**Bacillus subtilis yutE (Putative RNase YutE)**

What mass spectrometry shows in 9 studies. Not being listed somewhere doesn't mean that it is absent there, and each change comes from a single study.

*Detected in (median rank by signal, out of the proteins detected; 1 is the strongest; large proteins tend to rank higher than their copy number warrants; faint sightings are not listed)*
pellicle biofilm [no. 860 of 2500 (1 study)]
cultured cells [no. 730 of 1700 (6 studies, 390 to 1400)]
spores and germinating cells [no. 910 of 1500 (1 study)]
spores [no. 1200 of 1800 (1 study)]

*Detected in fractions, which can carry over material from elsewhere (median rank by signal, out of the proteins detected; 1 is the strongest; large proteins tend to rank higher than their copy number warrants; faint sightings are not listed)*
cultured cells, soluble fraction [no. 370 of 1700 (1 study)]

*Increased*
3% ethanol (60 min) vs untreated, in stressosome deletion strain, in Bacillus subtilis PY79 cells with clean deletion of rsbRA-rsbS and all other stressosome components: 1.9-fold (n=3)
3% ethanol (60 min) vs untreated, in rsbRA/rsbS stop-codon strain, in Bacillus subtilis PY79 cells with stop codons in rsbRA and rsbS and deletion of other stressosome components: 2-fold (n=3)

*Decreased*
rsbRA and rsbS stop codons with other stressosome component deletions vs wild type, untreated, in Bacillus subtilis PY79 cells with stop codons in rsbRA and rsbS and deletion of other stressosome components vs Bacillus subtilis PY79 wild-type cells: 1.8-fold (n=3)
32 h vs 8 h of biofilm growth, in pellicle biofilm of Bacillus subtilis NCIB 3610: 1.5-fold (n=3)